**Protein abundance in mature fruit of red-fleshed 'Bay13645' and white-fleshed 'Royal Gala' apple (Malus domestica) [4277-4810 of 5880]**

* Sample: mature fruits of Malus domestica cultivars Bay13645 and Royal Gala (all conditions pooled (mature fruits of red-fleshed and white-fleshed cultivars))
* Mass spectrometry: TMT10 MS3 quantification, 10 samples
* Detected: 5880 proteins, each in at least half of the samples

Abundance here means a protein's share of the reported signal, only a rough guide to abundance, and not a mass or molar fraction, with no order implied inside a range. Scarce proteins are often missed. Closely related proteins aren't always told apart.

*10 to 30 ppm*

| gene name | name |
| --- | --- |
| C2H2L5 | C2H2L domain class transcription factor |
| DVH24_000697 | GCK domain-containing protein |
| DVH24_001451 | FAD synthase |
| DVH24_001533 | t-SNARE coiled-coil homology domain-containing protein |
| DVH24_003028 | Rab3-GAP regulatory subunit N-terminal domain-containing protein |
| DVH24_004187 | Uncharacterized protein |
| DVH24_005247 | Phenylalanine ammonia-lyase |
| DVH24_005799 | Uncharacterized protein |
| DVH24_006634 | TIR domain-containing protein |
| DVH24_008230 | DUF7356 domain-containing protein |
| DVH24_009651 | Transport and Golgi organization protein 2 homolog |
| DVH24_011266 | Uncharacterized protein |
| DVH24_011390 | Uncharacterized protein |
| DVH24_011438 | SGNH hydrolase-type esterase domain-containing protein |
| DVH24_011776 | Tropinone reductase-like 3 |
| DVH24_012057 | Homeobox protein knotted-1-like 3 |
| DVH24_012119 | Sugar phosphate transporter domain-containing protein |
| DVH24_012129 | Uncharacterized protein |
| DVH24_013109 | Peptidyl-prolyl cis-trans isomerase |
| DVH24_013265 | glucose-1-phosphate adenylyltransferase |
| DVH24_014075 | Nitroreductase domain-containing protein |
| DVH24_014983 | ethanolamine-phosphate cytidylyltransferase |
| DVH24_015223 | Myb/SANT-like domain-containing protein |
| DVH24_015399 | Cell division cycle 5-like protein |
| DVH24_015491 | Diacylglycerol kinase |
| DVH24_017710 | Fe2OG dioxygenase domain-containing protein |
| DVH24_018248 | beta-ketoacyl-[acyl-carrier-protein] synthase I |
| DVH24_019089 | Protein DETOXIFICATION |
| DVH24_019319 | FAS1 domain-containing protein |
| DVH24_020444 | DUF4408 domain-containing protein |
| DVH24_020541 | GH10 domain-containing protein |
| DVH24_022031 | SET domain-containing protein |
| DVH24_022091 | Uncharacterized protein |
| DVH24_022522 | C2 domain-containing protein |
| DVH24_023452 | Protein kinase domain-containing protein |
| DVH24_024458 | AB hydrolase-1 domain-containing protein |
| DVH24_024554 | Rho-GAP domain-containing protein |
| DVH24_026076 | Alpha/beta hydrolase fold-3 domain-containing protein |
| DVH24_026560 | Serine carboxypeptidase S28 family protein |
| DVH24_027086 | Ribosome-recycling factor, chloroplastic |
| DVH24_027250 | Sm domain-containing protein |
| DVH24_027360 | CTP synthase |
| DVH24_028051 | Nucleoporin Nup133/Nup155-like N-terminal domain-containing protein |
| DVH24_028052 | Cation-transporting P-type ATPase C-terminal domain-containing protein |
| DVH24_028630 | DNA/RNA-binding protein Alba-like domain-containing protein |
| DVH24_028764 | EF-hand domain-containing protein |
| DVH24_029295 | Coatomer subunit beta |
| DVH24_030988 | Squalene cyclase N-terminal domain-containing protein |
| DVH24_031185 | Mitochondrial glycoprotein family protein |
| DVH24_031581 | Actin-related protein 2 |
| DVH24_031949 | Uncharacterized protein |
| DVH24_032126 | Uncharacterized protein |
| DVH24_032965 | Uncharacterized protein |
| DVH24_033315 | Fibronectin type III-like domain-containing protein |
| DVH24_035216 | phosphomevalonate kinase |
| DVH24_036453 | S-adenosylmethionine synthase |
| DVH24_036665 | Uncharacterized protein |
| DVH24_036923 | PPM-type phosphatase domain-containing protein |
| DVH24_038504 | HP domain-containing protein |
| DVH24_040083 | Long-chain-fatty-acid--CoA ligase |
| DVH24_042180 | RRM domain-containing protein |
| DVH24_042436 | Iron/zinc purple acid phosphatase-like C-terminal domain-containing protein |

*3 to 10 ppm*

| gene | protein name |
| --- | --- |
| A7M6H2 | Translation elongation factor EFTu/EF1A C-terminal domain-containing protein |
| ARRO-1 | Adventitious rooting related oxygenase |
| ATG3 | Autophagy-related protein 3 |
| CTR1 | Ethylene control element |
| DAD1 | Dolichyl-diphosphooligosaccharide--protein glycosyltransferase subunit DAD1 |
| DHN1 | Dehydrin 1 |
| DVH24_000183 | Ras-related protein RHN1-like |
| DVH24_000206 | glyoxylate reductase (NADP(+)) |
| DVH24_000240 | VHS domain-containing protein |
| DVH24_000338 | Serine/threonine-protein phosphatase 2A 55 kDa regulatory subunit B |
| DVH24_000353 | RNA helicase |
| DVH24_000367 | Late embryogenesis abundant protein LEA-2 subgroup domain-containing protein |
| DVH24_000420 | Sm domain-containing protein |
| DVH24_000470 | Uncharacterized protein |
| DVH24_000498 | NADH:ubiquinone oxidoreductase intermediate-associated protein 30 domain-containing protein |
| DVH24_000540 | GDP-fucose protein O-fucosyltransferase 2 |
| DVH24_000667 | Cell wall hydroxyproline-rich glycoprotein |
| DVH24_000672 | Protein kinase domain-containing protein |
| DVH24_000687 | Ankyrin repeat domain-containing protein |
| DVH24_000891 | Uncharacterized protein |
| DVH24_000978 | biotin synthase |
| DVH24_001059 | 60S ribosomal protein L38 |
| DVH24_001069 | Rab-GAP TBC domain-containing protein |
| DVH24_001170 | Lil3 protein |
| DVH24_001224 | Uncharacterized protein |
| DVH24_001227 | Aconitase A/isopropylmalate dehydratase small subunit swivel domain-containing protein |
| DVH24_001346 | ATP-dependent Clp protease proteolytic subunit |
| DVH24_001385 | proline--tRNA ligase |
| DVH24_001526 | Uncharacterized protein |
| DVH24_001686 | Hcy-binding domain-containing protein |
| DVH24_001729 | MPBQ/MBSQ family SAM-binding methyltransferase profile domain-containing protein |
| DVH24_001958 | Uncharacterized protein |
| DVH24_002157 | Plasma membrane ATPase |
| DVH24_002451 | Mitochondrial import inner membrane translocase subunit TIM50 |
| DVH24_002470 | J domain-containing protein |
| DVH24_002506 | PB1 domain-containing protein |
| DVH24_002554 | DUF1731 domain-containing protein |
| DVH24_002720 | OTU domain-containing protein |
| DVH24_002782 | S1 motif domain-containing protein |
| DVH24_002798 | Peptidase A1 domain-containing protein |
| DVH24_003003 | Fe2OG dioxygenase domain-containing protein |
| DVH24_003135 | Uncharacterized protein |
| DVH24_003245 | Mitochondrial import inner membrane translocase subunit TIM22 |
| DVH24_003259 | Fimbrin 1 |
| DVH24_003286 | t-SNARE coiled-coil homology domain-containing protein |
| DVH24_003363 | t-SNARE coiled-coil homology domain-containing protein |
| DVH24_003409 | Purple acid phosphatase |
| DVH24_003480 | SHSP domain-containing protein |
| DVH24_003487 | Protein kinase domain-containing protein |
| DVH24_003617 | Cytochrome P450 |
| DVH24_003748 | AAA+ ATPase domain-containing protein |
| DVH24_003829 | Mitochondrial fission 1 protein |
| DVH24_003838 | Mg-protoporphyrin IX chelatase |
| DVH24_004005 | CASP-like protein |
| DVH24_004047 | Glycosyltransferase 61 catalytic domain-containing protein |
| DVH24_004092 | Endoglucanase |
| DVH24_004151 | Uncharacterized protein |
| DVH24_004436 | E3 ubiquitin-protein ligase |
| DVH24_004734 | MROH2B-like N-terminal HEAT-repeats domain-containing protein |
| DVH24_004759 | peptidylprolyl isomerase |
| DVH24_004810 | Cupin type-1 domain-containing protein |
| DVH24_004820 | Anaphase-promoting complex subunit 4 WD40 domain-containing protein |
| DVH24_004843 | PROP1-like PPR domain-containing protein |
| DVH24_004850 | Uncharacterized protein |
| DVH24_004856 | hydroxymethylglutaryl-CoA lyase |
| DVH24_004968 | Calcium-transporting ATPase |
| DVH24_004970 | Nuclear pore protein |
| DVH24_005010 | Ribosomal RNA-processing protein 43 |
| DVH24_005012 | Glycosyltransferase STELLO2 |
| DVH24_005080 | UDP-N-acetylmuramoylalanine--D-glutamate ligase |
| DVH24_005163 | Endonuclease/exonuclease/phosphatase domain-containing protein |
| DVH24_005187 | UBA domain-containing protein |
| DVH24_005281 | RING-type E3 ubiquitin transferase |
| DVH24_005287 | Uncharacterized protein |
| DVH24_005642 | Uncharacterized protein |
| DVH24_005668 | Sec23/Sec24 trunk domain-containing protein |
| DVH24_005671 | EF-hand domain-containing protein |
| DVH24_005813 | Late embryogenesis abundant protein LEA-2 subgroup domain-containing protein |
| DVH24_006113 | Sec1 family domain-containing protein MIP3 |
| DVH24_006262 | Uncharacterized protein |
| DVH24_006351 | AP-4 complex subunit epsilon |
| DVH24_006866 | Aminotransferase class I/classII large domain-containing protein |
| DVH24_006899 | C2 NT-type domain-containing protein |
| DVH24_006946 | AAA+ ATPase domain-containing protein |
| DVH24_006966 | RBR-type E3 ubiquitin transferase |
| DVH24_007162 | Ran guanine nucleotide release factor |
| DVH24_007164 | TOD1/MUCI70 glycosyltransferase-like domain-containing protein |
| DVH24_007212 | SET domain-containing protein |
| DVH24_007274 | Probable 6-phosphogluconolactonase |
| DVH24_007276 | Cytochrome b5 heme-binding domain-containing protein |
| DVH24_007277 | UDP-arabinopyranose mutase |
| DVH24_007308 | BSD domain-containing protein |
| DVH24_007355 | DFDF domain-containing protein |
| DVH24_007395 | Aluminum-activated malate transporter |
| DVH24_007460 | Elongator complex protein 2 |
| DVH24_007591 | Gnk2-homologous domain-containing protein |
| DVH24_007636 | Xyloglucan endotransglucosylase/hydrolase |
| DVH24_007637 | anthranilate synthase |
| DVH24_007718 | EF-hand domain-containing protein |
| DVH24_007937 | PGR5-like protein 1A, chloroplastic |
| DVH24_008029 | glutathione transferase |
| DVH24_008081 | Cytochrome P450 |
| DVH24_008122 | 2-C-methyl-D-erythritol 2,4-cyclodiphosphate synthase |
| DVH24_008209 | Mitochondrial carrier protein |
| DVH24_008216 | Uncharacterized protein |
| DVH24_008234 | Membrane insertase YidC/Oxa/ALB C-terminal domain-containing protein |
| DVH24_008351 | Uncharacterized protein |
| DVH24_008386 | Peptidase S59 domain-containing protein |
| DVH24_008419 | Succinate dehydrogenase assembly factor 2, mitochondrial |
| DVH24_008652 | Protein-L-isoaspartate O-methyltransferase |
| DVH24_008679 | FAD-binding FR-type domain-containing protein |
| DVH24_008685 | histone deacetylase |
| DVH24_008737 | UVR domain-containing protein |
| DVH24_008796 | 5-formyltetrahydrofolate cyclo-ligase |
| DVH24_008848 | RINT1-like protein MAG2 |
| DVH24_008852 | EB1 C-terminal domain-containing protein |
| DVH24_008923 | Disease resistance R13L4/SHOC-2-like LRR domain-containing protein |
| DVH24_008936 | Activating signal cointegrator 1 complex subunit 3 |
| DVH24_009146 | Vacuolar protein sorting-associated protein 26C |
| DVH24_009151 | SURF1-like protein |
| DVH24_009196 | Sucrose synthase |
| DVH24_009302 | S-acyltransferase |
| DVH24_009367 | RNA helicase |
| DVH24_009522 | Protein kinase domain-containing protein |
| DVH24_009560 | Uncharacterized protein |
| DVH24_009663 | Uncharacterized protein |
| DVH24_009813 | Cytochrome b5 heme-binding domain-containing protein |
| DVH24_009890 | Methyltransferase type 11 domain-containing protein |
| DVH24_009947 | AIG1-type G domain-containing protein |
| DVH24_009994 | Pre-mRNA-splicing factor SYF2 |
| DVH24_010511 | Vacuolar protein sorting-associated protein 62 |
| DVH24_010685 | tryptophan synthase |
| DVH24_010762 | Tr-type G domain-containing protein |
| DVH24_010841 | At4g15545-like C-terminal domain-containing protein |
| DVH24_010968 | CTP synthase |
| DVH24_011248 | Nucleoporin protein Ndc1-Nup |
| DVH24_011258 | C3HC-type domain-containing protein |
| DVH24_011516 | Large ribosomal subunit protein bL21m |
| DVH24_011535 | RRM domain-containing protein |
| DVH24_011579 | CTLH domain-containing protein |
| DVH24_011594 | DAGKc domain-containing protein |
| DVH24_011647 | NAD(P)H dehydrogenase (quinone) |
| DVH24_011745 | Pyridoxal phosphate homeostasis protein |
| DVH24_011784 | Phosphatidate cytidylyltransferase |
| DVH24_011796 | Cytochrome b561 and DOMON domain-containing protein |
| DVH24_011821 | Smr domain-containing protein |
| DVH24_011825 | Association with the SNF1 complex (ASC) domain-containing protein |
| DVH24_011827 | Pre-nudix hydrolase domain-containing protein |
| DVH24_011940 | RING-type E3 ubiquitin transferase |
| DVH24_012088 | PX domain-containing protein |
| DVH24_012104 | TPX2 C-terminal domain-containing protein |
| DVH24_012253 | Peroxidase |
| DVH24_012270 | Cyclic nucleotide-binding domain-containing protein |
| DVH24_012321 | Ribosomal protein L37 |
| DVH24_012334 | Eukaryotic translation initiation factor 3 subunit L |
| DVH24_012338 | UBC core domain-containing protein |
| DVH24_012450 | Uncharacterized protein |
| DVH24_012461 | Uncharacterized protein |
| DVH24_012835 | Uncharacterized protein |
| DVH24_012861 | GYF domain-containing protein |
| DVH24_012866 | Uncharacterized protein |
| DVH24_012876 | Phospholipid/glycerol acyltransferase domain-containing protein |
| DVH24_013085 | DM2 domain-containing protein |
| DVH24_013262 | Glutaredoxin-dependent peroxiredoxin |
| DVH24_013365 | EGF-like domain-containing protein |
| DVH24_013549 | Beta-glucosidase |
| DVH24_013635 | Nuclear pore complex protein NUP1 |
| DVH24_013801 | 3-hydroxyisobutyryl-CoA hydrolase |
| DVH24_014000 | ELMO domain-containing protein |
| DVH24_014166 | RRM domain-containing protein |
| DVH24_014219 | Mitogen-activated protein kinase |
| DVH24_014230 | Protein kinase domain-containing protein |
| DVH24_014481 | Exostosin GT47 domain-containing protein |
| DVH24_014764 | Acyl-coenzyme A oxidase 4, peroxisomal |
| DVH24_014792 | Chlorophyll synthase |
| DVH24_014879 | Raptor N-terminal CASPase-like domain-containing protein |
| DVH24_014995 | Hexosyltransferase |
| DVH24_015178 | PWWP domain-containing protein |
| DVH24_015350 | RING-type domain-containing protein |
| DVH24_015565 | Inositol-tetrakisphosphate 1-kinase |
| DVH24_015937 | Amidohydrolase 3 domain-containing protein |
| DVH24_016038 | Glycosyltransferase family 92 protein |
| DVH24_016267 | Beta-glucosidase |
| DVH24_016272 | Photosystem I reaction center subunit N |
| DVH24_016332 | RNA helicase |
| DVH24_016583 | DUF7705 domain-containing protein |
| DVH24_016589 | Methyltransferase type 11 domain-containing protein |
| DVH24_016917 | PB1 domain-containing protein |
| DVH24_017691 | Methyltransferase type 11 domain-containing protein |
| DVH24_017699 | MRH domain-containing protein |
| DVH24_017786 | heme oxygenase (biliverdin-producing) |
| DVH24_017800 | Sugar phosphate transporter domain-containing protein |
| DVH24_017861 | Transmembrane domain protein |
| DVH24_017946 | Arf-GAP domain-containing protein |
| DVH24_018089 | serine O-acetyltransferase |
| DVH24_018210 | AB hydrolase-1 domain-containing protein |
| DVH24_018214 | Cysteine proteinase |
| DVH24_018225 | RNA polymerase subunit H/Rpb5 C-terminal domain-containing protein |
| DVH24_018302 | glucan endo-1,3-beta-D-glucosidase |
| DVH24_018628 | RRM domain-containing protein |
| DVH24_019022 | t-SNARE coiled-coil homology domain-containing protein |
| DVH24_019553 | DNA helicase |
| DVH24_019720 | Angiotensin-converting enzyme 2 |
| DVH24_019745 | BZIP domain class transcription factor |
| DVH24_019849 | VPS37 C-terminal domain-containing protein |
| DVH24_020059 | Uncharacterized protein |
| DVH24_020202 | mannan endo-1,4-beta-mannosidase |
| DVH24_020312 | Histone deacetylase domain-containing protein |
| DVH24_020394 | protein-serine/threonine phosphatase |
| DVH24_020442 | Uncharacterized protein |
| DVH24_020459 | Cytokinin riboside 5-monophosphate phosphoribohydrolase |
| DVH24_020484 | C2 NT-type domain-containing protein |
| DVH24_020701 | non-specific serine/threonine protein kinase |
| DVH24_020729 | Vacuolar import/degradation Vid27 C-terminal domain-containing protein |
| DVH24_020745 | PPM-type phosphatase domain-containing protein |
| DVH24_020842 | Transcriptional regulatory protein |
| DVH24_020936 | RRM domain-containing protein |
| DVH24_021376 | Gnk2-homologous domain-containing protein |
| DVH24_021564 | PX domain-containing protein |
| DVH24_021571 | BAT2 N-terminal domain-containing protein |
| DVH24_021822 | Photosystem II 10 kDa polypeptide, chloroplastic |
| DVH24_022032 | Small ribosomal subunit protein mS33 |
| DVH24_022069 | Protein kinase domain-containing protein |
| DVH24_022219 | Cation chloride cotransporter |
| DVH24_022282 | Cellulose synthase-like protein D3 |
| DVH24_022405 | PABS domain-containing protein |
| DVH24_022430 | PP2A regulatory subunit TAP46 |
| DVH24_022530 | U-box domain-containing protein 32 |
| DVH24_022702 | Protein EXORDIUM-like 3 |
| DVH24_022715 | adenylate kinase |
| DVH24_022728 | beta-fructofuranosidase |
| DVH24_022784 | Uncharacterized protein |
| DVH24_022898 | PX domain-containing protein |
| DVH24_022911 | Ferritin |
| DVH24_022951 | ABC1 atypical kinase-like domain-containing protein |
| DVH24_022993 | Coronatine-insensitive protein 1 |
| DVH24_023021 | UDP-glycosyltransferase |
| DVH24_023225 | Aminotransferase class IV |
| DVH24_023242 | EF-hand domain-containing protein |
| DVH24_023372 | J domain-containing protein |
| DVH24_023511 | H15 domain-containing protein |
| DVH24_023534 | Plastid lipid-associated protein/fibrillin conserved domain-containing protein |
| DVH24_023901 | Carboxypeptidase |
| DVH24_023949 | Alpha-D-phosphohexomutase alpha/beta/alpha domain-containing protein |
| DVH24_023982 | Uncharacterized protein |
| DVH24_024010 | MIF4G domain-containing protein |
| DVH24_024088 | Uncharacterized protein |
| DVH24_024093 | ADF-H domain-containing protein |
| DVH24_024190 | Aspartate/glutamate/uridylate kinase domain-containing protein |
| DVH24_024332 | HMG box domain-containing protein |
| DVH24_024338 | peptidylprolyl isomerase |
| DVH24_024339 | Phosphoinositide phospholipase C |
| DVH24_024372 | Methyltransferase |
| DVH24_024474 | 4a-hydroxytetrahydrobiopterin dehydratase |
| DVH24_024610 | Chloride conductance regulatory protein ICln |
| DVH24_024611 | Small ribosomal subunit protein uS15 N-terminal domain-containing protein |
| DVH24_024719 | SIS domain-containing protein |
| DVH24_024731 | Pre-mRNA cleavage factor Im 25 kDa subunit |
| DVH24_024909 | glutamate synthase (NADH) |
| DVH24_025016 | SAM domain-containing protein |
| DVH24_025044 | CTLH domain-containing protein |
| DVH24_025177 | aspartate kinase |
| DVH24_025296 | Uncharacterized protein |
| DVH24_025432 | GATA-type domain-containing protein |
| DVH24_025462 | MORF/ORRM1/DAG-like MORF domain-containing protein |
| DVH24_025497 | UspA domain-containing protein |
| DVH24_025509 | Uncharacterized protein |
| DVH24_025605 | BI1-like protein |
| DVH24_025717 | Large ribosomal subunit protein mL53 |
| DVH24_025735 | Protein SCAI |
| DVH24_025738 | serine O-acetyltransferase |
| DVH24_026149 | Methyltransferase type 11 domain-containing protein |
| DVH24_026328 | Large ribosomal subunit protein bL25 beta domain-containing protein |
| DVH24_026358 | Autophagy-related protein 101 |
| DVH24_026502 | Cytidyltransferase-like domain-containing protein |
| DVH24_026677 | UspA domain-containing protein |
| DVH24_026680 | Uncharacterized protein |
| DVH24_026695 | PRA1 family protein |
| DVH24_027049 | BI1-like protein |
| DVH24_027126 | Uncharacterized protein |
| DVH24_027132 | Glutathione peroxidase |
| DVH24_027226 | glutathione transferase |
| DVH24_027429 | GDSL esterase/lipase APG |
| DVH24_027561 | PHD finger protein ALFIN-LIKE |
| DVH24_027630 | 7-dehydrocholesterol reductase |
| DVH24_027637 | Plastid lipid-associated protein/fibrillin conserved domain-containing protein |
| DVH24_027653 | H(+)-exporting diphosphatase |
| DVH24_027836 | NAD(P)-binding domain-containing protein |
| DVH24_027914 | coproporphyrinogen oxidase |
| DVH24_028395 | tryptophan synthase |
| DVH24_028427 | WPP domain-containing protein |
| DVH24_028437 | O-fucosyltransferase family protein |
| DVH24_028677 | Tetraspanin |
| DVH24_028758 | glutathione gamma-glutamylcysteinyltransferase |
| DVH24_028801 | Uncharacterized protein |
| DVH24_028868 | Rieske domain-containing protein |
| DVH24_028885 | Ammonium transporter |
| DVH24_028930 | ACT domain-containing protein |
| DVH24_028970 | 1-acyl-sn-glycerol-3-phosphate acyltransferase |
| DVH24_029026 | Major facilitator superfamily (MFS) profile domain-containing protein |
| DVH24_029130 | Rab-GAP TBC domain-containing protein |
| DVH24_029303 | Fibronectin type-III domain-containing protein |
| DVH24_029304 | AB hydrolase-1 domain-containing protein |
| DVH24_029308 | Uncharacterized protein |
| DVH24_029323 | protein-serine/threonine phosphatase |
| DVH24_029391 | Cell wall hydroxyproline-rich glycoprotein |
| DVH24_029479 | Cleavage and polyadenylation specificity factor subunit 5 |
| DVH24_029649 | Uncharacterized protein |
| DVH24_029728 | Uncharacterized protein |
| DVH24_029851 | AAA+ ATPase domain-containing protein |
| DVH24_030313 | CBS domain-containing protein |
| DVH24_030532 | Exostosin GT47 domain-containing protein |
| DVH24_030572 | Pathogen-related protein-like |
| DVH24_030626 | Eukaryotic translation initiation factor 5B |
| DVH24_030702 | Bicarbonate transporter-like transmembrane domain-containing protein |
| DVH24_030713 | NIF system FeS cluster assembly NifU C-terminal domain-containing protein |
| DVH24_030826 | Peptidase A1 domain-containing protein |
| DVH24_030906 | Uncharacterized protein |
| DVH24_031067 | Aminotransferase class I/classII large domain-containing protein |
| DVH24_031113 | Trichome birefringence-like N-terminal domain-containing protein |
| DVH24_031180 | Factor of DNA methylation 1-5/IDN2 domain-containing protein |
| DVH24_031229 | CTLH domain-containing protein |
| DVH24_031315 | DNA/RNA-binding protein Alba-like domain-containing protein |
| DVH24_031732 | RRM domain-containing protein |
| DVH24_031747 | DUF3730 domain-containing protein |
| DVH24_031759 | Peptide deformylase |
| DVH24_031794 | 26S proteasome complex subunit SEM1 |
| DVH24_031843 | procollagen-proline 4-dioxygenase |
| DVH24_031874 | FACT complex subunit SSRP1 |
| DVH24_031889 | RRM domain-containing protein |
| DVH24_031904 | ZF-HD dimerization-type domain-containing protein |
| DVH24_032142 | Thylakoid membrane protein slr0575 |
| DVH24_032181 | Uncharacterized protein |
| DVH24_032287 | Xyloglucan endotransglucosylase/hydrolase |
| DVH24_032331 | SRP54-type proteins GTP-binding domain-containing protein |
| DVH24_032399 | Centromere/kinetochore protein zw10 homolog |
| DVH24_032410 | beta-ketoacyl-[acyl-carrier-protein] synthase I |
| DVH24_032541 | Chlorophyll a-b binding protein, chloroplastic |
| DVH24_032594 | Glycosyltransferase |
| DVH24_032762 | PGG domain-containing protein |
| DVH24_032811 | RRM domain-containing protein |
| DVH24_032829 | Membrane insertase YidC/Oxa/ALB C-terminal domain-containing protein |
| DVH24_032835 | RING-type E3 ubiquitin transferase |
| DVH24_032856 | Mitochondrial import inner membrane translocase subunit |
| DVH24_033032 | ThiC-associated domain-containing protein |
| DVH24_033175 | Tyrosine--tRNA ligase |
| DVH24_033237 | Large ribosomal subunit protein mL43 |
| DVH24_033281 | WIBG Mago-binding domain-containing protein |
| DVH24_033322 | Protein phosphatase |
| DVH24_033332 | B30.2/SPRY domain-containing protein |
| DVH24_033350 | Carboxymethylenebutenolidase homolog |
| DVH24_033358 | Charged multivesicular body protein 5 |
| DVH24_033556 | J domain-containing protein |
| DVH24_033919 | Uncharacterized protein |
| DVH24_033939 | Thioredoxin domain-containing protein |
| DVH24_033986 | Ketoreductase domain-containing protein |
| DVH24_034074 | Ribosomal protein L17 |
| DVH24_034461 | Squalene monooxygenase |
| DVH24_034686 | Uncharacterized protein |
| DVH24_034810 | Homeobox domain-containing protein |
| DVH24_034864 | 40S ribosomal protein S17 |
| DVH24_034942 | Iron-sulfur cluster biosynthesis family protein |
| DVH24_034957 | Purple acid phosphatase |
| DVH24_034964 | GDSL esterase/lipase At5g03610-like |
| DVH24_035305 | Methyltransferase domain-containing protein |
| DVH24_035306 | Uncharacterized protein |
| DVH24_035318 | Uncharacterized protein |
| DVH24_035345 | valine--tRNA ligase |
| DVH24_035627 | Cystic fibrosis transmembrane conductance regulator |
| DVH24_035643 | Glycerol-3-phosphate acyltransferase, chloroplastic |
| DVH24_035660 | Pyruvate kinase |
| DVH24_035667 | Glycine cleavage system H protein |
| DVH24_035688 | Peptidase M20 dimerisation domain-containing protein |
| DVH24_035758 | Myb-like domain-containing protein |
| DVH24_035813 | non-specific serine/threonine protein kinase |
| DVH24_035840 | Uncharacterized protein |
| DVH24_035955 | YbaK/aminoacyl-tRNA synthetase-associated domain-containing protein |
| DVH24_036117 | 30S ribosomal protein |
| DVH24_036295 | Protein LURP-one-related 15 |
| DVH24_036362 | UBC core domain-containing protein |
| DVH24_036393 | Uncharacterized protein |
| DVH24_036397 | Late embryogenesis abundant protein LEA-2 subgroup domain-containing protein |
| DVH24_036445 | Aminotransferase class V domain-containing protein |
| DVH24_036488 | Aminopeptidase P N-terminal domain-containing protein |
| DVH24_036533 | t-SNARE coiled-coil homology domain-containing protein |
| DVH24_036537 | PPM-type phosphatase domain-containing protein |
| DVH24_036604 | ACB domain-containing protein |
| DVH24_036650 | Peptidase A1 domain-containing protein |
| DVH24_036762 | Uncharacterized protein |
| DVH24_036790 | K Homology domain-containing protein |
| DVH24_036930 | RNA-binding protein Luc7-like 2 |
| DVH24_037192 | Uncharacterized protein |
| DVH24_037230 | Protein kinase domain-containing protein |
| DVH24_037320 | Golgin candidate 6 |
| DVH24_037333 | Methyltransferase |
| DVH24_037470 | Uncharacterized protein |
| DVH24_037542 | CG-1 domain-containing protein |
| DVH24_037638 | Laccase |
| DVH24_037753 | AAA+ ATPase domain-containing protein |
| DVH24_037826 | IST1-like protein |
| DVH24_037862 | Inhibitor I9 domain-containing protein |
| DVH24_037958 | Phosphoglycerate mutase-like protein 1 |
| DVH24_037992 | YTH domain-containing protein |
| DVH24_038128 | UDP-rhamnose:rhamnosyltransferase 1 |
| DVH24_038202 | Cellulose synthase (UDP-forming) |
| DVH24_038217 | GBF-interacting protein 1 N-terminal domain-containing protein |
| DVH24_038267 | galactinol--sucrose galactosyltransferase |
| DVH24_038319 | Uncharacterized protein |
| DVH24_038334 | NAB domain-containing protein |
| DVH24_038350 | Nardilysin-like |
| DVH24_038502 | RING-type domain-containing protein |
| DVH24_038576 | TIR domain-containing protein |
| DVH24_038775 | Mitogen-activated protein kinase |
| DVH24_038785 | Arogenate dehydratase |
| DVH24_038859 | SIT4 phosphatase-associated family protein |
| DVH24_039008 | Stress-response A/B barrel domain-containing protein |
| DVH24_039113 | Mitochondrial fission protein ELM1 |
| DVH24_039263 | Transmembrane protein |
| DVH24_039329 | Acyl-coenzyme A oxidase |
| DVH24_039423 | ABC1 atypical kinase-like domain-containing protein |
| DVH24_039606 | Large ribosomal subunit protein bL12 C-terminal domain-containing protein |
| DVH24_039608 | Pantothenate kinase 2 |
| DVH24_039618 | Sugar phosphate transporter domain-containing protein |
| DVH24_039729 | CBBY-like protein |
| DVH24_039739 | Radical S-adenosyl methionine domain-containing protein 1, mitochondrial |
| DVH24_039867 | Uncharacterized protein |
| DVH24_039875 | C2 domain-containing protein |
| DVH24_039892 | Stress up-regulated Nod 19 protein |
| DVH24_040051 | DEK-C domain-containing protein |
| DVH24_040064 | UDP-glucose 4-epimerase |
| DVH24_040086 | Endoglucanase |
| DVH24_040141 | NADH-cytochrome b5 reductase |
| DVH24_040143 | Beta-catenin-like protein 1 N-terminal domain-containing protein |
| DVH24_040189 | Uncharacterized protein |
| DVH24_040233 | Protein kinase domain-containing protein |
| DVH24_040300 | RING-type E3 ubiquitin transferase |
| DVH24_040308 | UBC core domain-containing protein |
| DVH24_040459 | 3-ketoacyl-CoA synthase |
| DVH24_040592 | Cytochrome b5 heme-binding domain-containing protein |
| DVH24_040619 | Pentacotripeptide-repeat region of PRORP domain-containing protein |
| DVH24_040654 | Plastid division regulator MinE |
| DVH24_040786 | TPX2 C-terminal domain-containing protein |
| DVH24_040863 | Pyrrolidone-carboxylate peptidase |
| DVH24_040977 | Protein HHL1, chloroplastic |
| DVH24_041305 | Uncharacterized protein |
| DVH24_041379 | Dynein light chain |
| DVH24_041505 | Uncharacterized protein |
| DVH24_041519 | 3-dehydrosphinganine reductase |
| DVH24_041526 | Peroxisomal adenine nucleotide carrier 1 |
| DVH24_041553 | Vacuole membrane protein KMS1 |
| DVH24_041799 | DNA 3-5 helicase |
| DVH24_041807 | 4-hydroxy-4-methyl-2-oxoglutarate aldolase |
| DVH24_041819 | WPP domain-containing protein |
| DVH24_042274 | NAD(P)-binding domain-containing protein |
| DVH24_042366 | NmrA-like domain-containing protein |
| DVH24_042445 | Chloroplast envelope membrane protein |
| DVH24_042523 | Transmembrane protein 135 N-terminal domain-containing protein |
| DVH24_042642 | DEP domain-containing protein |
| DVH24_042808 | Proteasome subunit beta |
| DVH24_042827 | J domain-containing protein |
| GATA | Glutamyl-tRNA(Gln) amidotransferase subunit A, chloroplastic/mitochondrial |
| LSM5 | U6 snRNA-associated Sm-like protein LSm5 |
| MdCUL1A | Cullin 1-like protein A |
| MT2 | Metallothionein-like protein type 3 |
| nad2 | NADH dehydrogenase subunit 2 |
| rpl14 | Ribosomal protein L14 |
| rps18 | Small ribosomal subunit protein bS18c |
| S | S2-RNase |
| SSK1 | SKP1-like protein |
| ycf2 | Protein Ycf2 |
| YTP10 | YTH domain-containing family protein |
| YTP6 | YTH domain-containing family protein |